PF3D7_0801700, Sentrin-specific protease 2, putative, Plasmodium falciparum

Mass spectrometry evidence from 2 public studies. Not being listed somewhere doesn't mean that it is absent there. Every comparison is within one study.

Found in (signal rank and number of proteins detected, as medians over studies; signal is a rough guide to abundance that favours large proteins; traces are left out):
gametocytes	rank 290 of 4300 (1 study)
cultured cells	rank 2600 of 4100 (1 study)
asexual blood stage (Plasmodium falciparum with Homo sapiens)	rank 4000 of 5900 (1 study)

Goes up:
DPL deletion vs wild type, day 9, in Plasmodium falciparum IGP2 gametocytes in cultured human red blood cells: 1.7x (n=4)